Sus scrofa NCOR2 Nuclear receptor corepressor 2

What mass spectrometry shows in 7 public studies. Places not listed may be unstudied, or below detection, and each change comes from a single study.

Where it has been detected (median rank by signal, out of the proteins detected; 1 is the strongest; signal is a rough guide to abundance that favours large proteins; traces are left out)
- pancreas: #3100 of 6500 (2 studies, 2800 to 3400)
- longissimus dorsi muscle: #3000 of 5100 (1 study)
- anterior pituitary cells: #3700 of 6400 (1 study)
- left atrium: #3500 of 5200 (1 study)
- endometrium: #3500 of 5100 (1 study)
- pancreatic ductal organoids: #5100 of 8300 (1 study)